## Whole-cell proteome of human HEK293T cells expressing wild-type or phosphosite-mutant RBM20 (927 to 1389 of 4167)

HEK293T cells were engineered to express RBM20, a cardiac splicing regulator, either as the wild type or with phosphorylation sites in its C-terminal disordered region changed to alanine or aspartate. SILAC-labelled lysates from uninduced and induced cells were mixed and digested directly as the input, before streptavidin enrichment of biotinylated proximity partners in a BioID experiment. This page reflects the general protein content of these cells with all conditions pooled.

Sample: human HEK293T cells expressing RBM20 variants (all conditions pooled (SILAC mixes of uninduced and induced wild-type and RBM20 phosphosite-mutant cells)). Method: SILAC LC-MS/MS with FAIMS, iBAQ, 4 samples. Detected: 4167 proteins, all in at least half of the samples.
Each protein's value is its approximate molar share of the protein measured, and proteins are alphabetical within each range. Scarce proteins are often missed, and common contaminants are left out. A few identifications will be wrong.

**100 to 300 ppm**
Gene,Protein id
AAMP,Q13685
AASDHPPT,Q9NRN7
ABCE1,P61221
ABCF1,Q8NE71
ABCF2,Q9UG63
ABHD10,Q9NUJ1
ACADM,P11310
ACADVL,P49748
ACBD3,Q9H3P7
ACIN1,Q9UKV3
ACTN1,P12814
AGK,Q53H12
AIMP2,Q13155
AK1,P00568
ALDH1A2,O94788
ANXA11,P50995
ANXA7,P20073
AP1B1,Q10567
AP2B1,P63010
ARCN1,P48444
ARL1,P40616
ASS1,P00966
ATAD3A,Q9NVI7
ATOX1,O00244
ATP2A2,P16615
ATP5F1D,P30049
ATP6V1G1,O75348
ATXN10,Q9UBB4
BAG6,P46379
BASP1,P80723
BCAP31,P51572
BCCIP,Q9P287
BCLAF1,Q9NYF8
BZW1,Q7L1Q6
CARM1,Q86X55
CCAR2,Q8N163
CDC42,P60953
CDC5L,Q99459
CDK2,P24941
CELF1,Q92879
CETN2/CETN1,P41208
CHCHD3,Q9NX63
CHTOP,Q9Y3Y2
CISD2,Q8N5K1
CKAP4,Q07065
CMC1,Q7Z7K0
CNN2,Q99439
CNPY2,F8VXJ7
COA6,Q5JTJ3
COPS2,P61201
COPS4,Q9BT78
COPS6,Q7L5N1
CSDE1,O75534
CSNK2A2,P19784
CZIB,Q9NWV4
DBNL,Q9UJU6
DCAF7,P61962
DDX39A,O00148
DENR,O43583
DFFA,O00273
DHFR,P00374
DIABLO,Q9NR28
DIAPH1,O60610
DKC1,O60832
DLST,P36957
DNM1L,O00429
DNM2,P50570
DPM1,O60762
DRAP1,Q14919
DTYMK,P23919
DUSP3,P51452
DYNC1LI1,Q9Y6G9
EBNA1BP2,Q99848
ECI1,P42126
EDF1,O60869
EIF2AK2,P19525
EIF2B1,Q14232
EIF3H,O15372
EIF4G2,P78344
EIF5B,O60841
EMG1,Q92979
FAM136A,Q96C01
FAM3C,Q92520
FAM50A,Q14320
FAM98B,Q52LJ0
FTSJ3,Q8IY81
FUBP3,Q96I24
G6PD,P11413
GAMT,Q14353
GCLM,P48507
GCN1,Q92616
GFPT1,Q06210
GLS,O94925
GMFB/GMFG,P60983
GNA11,P29992
GNB2,P62879
GNG12,Q9UBI6
GNL3,Q9BVP2
GNPDA1,P46926
GPS1,Q13098
GRHPR,Q9UBQ7
GSS,P48637
GSTM3,P21266
H0YC42,H0YC42
H2AC21,Q8IUE6
HAT1,O14929
HDDC2,Q7Z4H3
HDLBP,Q00341
HEBP2,Q9Y5Z4
HK1,P19367
HMGA1,P17096
HNRNPH2,P55795
HNRNPUL2,Q1KMD3
HP1BP3,Q5SSJ5
HSP90AB4P,Q58FF6
HSPA4L,O95757
IDH3B,O43837
ISOC1,Q96CN7
KIF5B,P33176
KPNA6,O60684
LAMP1,P11279
LAMTOR1,Q6IAA8
LAP3,P28838
LPCAT1,Q8NF37
LSM4,Q9Y4Z0
LSM6,P62312
LSM7,Q9UK45
MAP2K2,P36507
MAPK1,P28482
MARCKS,P29966
MBD3,O95983
MCCC2,Q9HCC0
ME2,P23368
MORF4L2,Q15014
MPDU1,O75352
MPI,P34949
MPST,P25325
MRPL19,P49406
MRPL50,Q8N5N7
MSN,P26038
MT-CO1,P00395
MTAP,Q13126
MTCH2,Q9Y6C9
MTHFD2,P13995
MYDGF,Q969H8
MYEF2,Q9P2K5
MYG1,Q9HB07
MYH10,P35580
NDRG1,Q92597
NDUFA13,Q9P0J0
NDUFA2,O43678
NDUFA6,P56556
NDUFB4,O95168
NDUFS1,P28331
NDUFS2,O75306
NDUFS3,O75489
NDUFV2,P19404
NENF,Q9UMX5
NHERF1,O14745
NHP2,Q9NX24
NIFK,Q9BYG3
NIPSNAP1,Q9BPW8
NIT2,Q9NQR4
NOP16,Q9Y3C1
NOSIP,Q9Y314
NSFL1C,Q9UNZ2
NTPCR,Q9BSD7
NUDT19,A8MXV4
NUP37,Q8NFH4
NUP43,Q8NFH3
NUP62,P37198
NUP93,Q8N1F7
PACSIN2,Q9UNF0
PAFAH1B1,P43034
PDCD2L,Q9BRP1
PDCD6IP,Q8WUM4
PDHA1,P08559
PDLIM5,Q96HC4
PDXK,O00764
PEF1,Q9UBV8
PES1,O00541
PFKL,P17858
PGM1,P36871
PGM2,Q96G03
PGM3,O95394
PGRMC2,O15173
PHF5A,Q7RTV0
PLPBP,O94903
PMPCA,Q10713
PNN,Q9H307
POLDIP3,Q9BY77
POLR1C,O15160
POLR1D,P0DPB6
POLR2L,P62875
PPP1R7,Q15435
PRPSAP2,O60256
PSAP,P07602
PSMB7,Q99436
PSMD10,O75832
PSMD12,O00232
PSMD14,O00487
PSMG1,O95456
PTMA,P06454
PTPA,Q15257
PYGL,P06737
RAB5B,P61020
RAB8A,P61006
RALB,P11234
RAVER1,Q8IY67
RBBP9,O75884
RBM4,Q9BWF3
RDH11,Q8TC12
RDX,P35241
RECQL,P46063
REEP5,Q00765
RO60,P10155
RPA2,P15927
RPF2,Q9H7B2
RPL29,P47914
RRM1,P23921
RSL24D1,Q9UHA3
SARS2,Q9NP81
SCAMP3,O14828
SCP2,P22307
SDCBP,O00560
SEC23B,Q15437
SEC61G,P60059
SF3B1,O75533
SF3B2,Q13435
SH3GL1,Q99961
SIGMAR1,Q99720
SLC25A11,Q02978
SLC35A4,L0R6Q1
SMAP,O00193
SMARCA5,O60264
SMC3,Q9UQE7
SMS,P52788
SMU1,Q2TAY7
SNRPB2,P08579
SNX2,O60749
SPTAN1,Q13813
SPTBN1,Q01082
SRI,P30626
SRP68,Q9UHB9
SRSF5,Q13243
SSR4,P51571
STAU1,O95793
STT3A,P46977
STX12,Q86Y82
SUCLG1,P53597
SUPT5H,O00267
TAF15,Q92804
TCEA1,P23193
TFRC,P02786
THRAP3,Q9Y2W1
TIGAR,Q9NQ88
TIMM44,O43615
TLN1,Q9Y490
TMA16,Q96EY4
TMED10,P49755
TMED9,Q9BVK6
TMEM205,Q6UW68
TMEM263,Q8WUH6
TPR,P12270
TPRKB,Q9Y3C4
TRA2A,Q13595
TRAPPC3,O43617
TSFM,P43897
TSN,Q15631
TSNAX,Q99598
UBA3,Q8TBC4
UBA52,M0R2S1
UBE2C,O00762
UBE2G2,P60604
UBE2S,Q16763
UBFD1,O14562
UBQLN2,Q9UHD9
UCHL5,Q9Y5K5
UCK2,Q9BZX2
UFC1,Q9Y3C8
UPF1,Q92900
UQCC2,Q9BRT2
UQCRB,P14927
UQCRQ,O14949
UROD,P06132
USP7,Q93009
VARS1,P26640
VPS26A,O75436
VPS35,Q96QK1
WDR1,O75083
XPO5,Q9HAV4
YBX3,P16989
YKT6,O15498
YTHDF2,Q9Y5A9
ZNF207,O43670

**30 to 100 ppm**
Gene name,Accession
ABCD3,P28288
ADAR,P55265
ADISSP,Q9GZN8
ADPGK,Q9BRR6
AIP,O00170
ALDH5A1,P51649
AP3M1,Q9Y2T2
APOO,Q9BUR5
ARL8B,Q9NVJ2
ARMT1,Q9H993
ARPC5,O15511
ATP1B1,P05026
ATP6V1F,Q16864
BCAT2,O15382
BUD31,P41223
BYSL,Q13895
C11orf98,E9PRG8
CBX1,P83916
CCDC47,Q96A33
CDIPT,O14735
CDK4,P11802
CHMP4B,Q9H444
CIRBP,Q14011
CLINT1,Q14677
CLPP,Q16740
CMBL,Q96DG6
CNDP2,Q96KP4
COMT,P21964
COPB1,P53618
COX5B,P10606
CTNNBL1,Q8WYA6
CTTN,Q14247
CYB5A,P00167
CYRIB,Q9NUQ9
DCTN1,Q14203
DDX27,Q96GQ7
DDX46,Q7L014
DHCR24,Q15392
DNAJA3,Q96EY1
DNPH1,O43598
DRG1,Q9Y295
DYNC1I2,Q13409
DYNC1LI2,O43237
EDC3,Q96F86
EIF1AD,Q8N9N8
EIF4A2,Q14240
EIF4E2,O60573
EMD,P50402
ERP44,Q9BS26
FDXR,P22570
FH,P07954
FIS1,Q9Y3D6
FLNB,O75369
GET3,O43681
GGH,Q92820
GID8,Q9NWU2
GK/GK3,P32189
GLRX,P35754
GMNN,O75496
GNAS,Q5JWF2
GNPNAT1,Q96EK6
GPD2,P43304
GRPEL1,Q9HAV7
GSPT2,Q8IYD1
GTF2F2,P13984
GTF2I,P78347
HDAC1,Q13547
HDHD5,Q9BXW7
HIBCH,Q6NVY1
HMGN1,P05114
IDI1,Q13907
ILKAP,Q9H0C8
IMPA1,P29218
IPO4,Q8TEX9
IRF2BP1,Q8IU81
KRAS/HRAS/NRAS,P01116
LAMTOR5,O43504
LETM1,O95202
LNPK,Q9C0E8
LRRC40,Q9H9A6
LUC7L3,O95232
MARCKSL1,P49006
MBNL1/MBNL3/MBNL2,Q9NR56
ME1,P48163
METAP2,P50579
MGST3,O14880
MRFAP1,Q9Y605
MRI1,Q9BV20
MRPL13,Q9BYD1
MRPS21,P82921
MRPS35,P82673
MTHFD1L,Q6UB35
MTREX,P42285
NAA15,Q9BXJ9
NAA50,Q9GZZ1
NAE1,Q13564
NDUFS4,O43181
NIP7,Q9Y221
NPLOC4,Q8TAT6
NSF,P46459
NTMT1,Q9BV86
NUBP2,Q9Y5Y2
NUCB2,P80303
NUCKS1,Q9H1E3
NUDCD2,Q8WVJ2
NUP50,Q9UKX7
NUP54,Q7Z3B4
OCIAD1,Q9NX40
OVCA2,Q8WZ82
PBK,Q96KB5
PLD3,Q8IV08
PM20D2,Q8IYS1
POFUT1,Q9H488
POLR2C,P19387
POP7,O75817
PPAT,Q06203
PPP1CB,P62140
PPP1CC,P36873
PPP2R5D,Q14738
PRKACA,P17612
PRKRA,O75569
PRPF31,Q8WWY3
PRPF38A,Q8NAV1
PSMD9,O00233
PSMG3,Q9BT73
PTPN11,Q06124
RAB21,Q9UL25
RANBP3,Q9H6Z4
RBM12,Q9NTZ6
RFC5,P40937
RHEB,Q15382
RMDN1,Q96DB5
RNPEP,Q9H4A4
RPL22L1,Q6P5R6
RTCA,O00442
SAFB2,Q14151
SAMM50,Q9Y512
SBDS,Q9Y3A5
SCAMP1,O15126
SDF2L1,Q9HCN8
SERPINB6,P35237
SF3B4,Q15427
SMARCC1,Q92922
SPCS2,Q15005
SRP72,O76094
SRRT,Q9BXP5
STAT1,P42224
STUB1,Q9UNE7
SUCLA2,Q9P2R7
SUPT4H1,P63272
TECR,Q9NZ01
TES,Q9UGI8
THOP1,P52888
TMEM43,Q9BTV4
TMOD3,Q9NYL9
TOMM34,Q15785
TRIR,Q9BQ61
TXLNA,P40222
UBE2E1/UBE2E2,P51965
UBE2V1,Q13404
UBLCP1,Q8WVY7
UBXN1,Q04323
UHRF1,Q96T88
UMPS,P11172
UQCR10,Q9UDW1
URM1,Q9BTM9
USP11,P51784
YARS2,Q9Y2Z4